Asb3 (Ankyrin repeat and SOCS box-containing 3), Rattus norvegicus

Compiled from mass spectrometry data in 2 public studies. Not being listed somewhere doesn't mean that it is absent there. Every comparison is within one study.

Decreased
- rat INS-1E insulinoma cells | thapsigargin 200 nM (16 h) vs untreated | 1.6-fold (n=2)
- rat INS-1E insulinoma cells | thapsigargin 200 nM (24 h) vs untreated | 1.6-fold (n=2)

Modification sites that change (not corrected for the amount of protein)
- S93 phosphorylation (A0A0G2KA67): differentiated rat L6 myotubes | berberine vs untreated | 2.1-fold lower (n=4)
- S93 phosphorylation (A0A0G2KA67): differentiated rat L6 myotubes | aripiprazole vs untreated | 2.5-fold lower (n=4)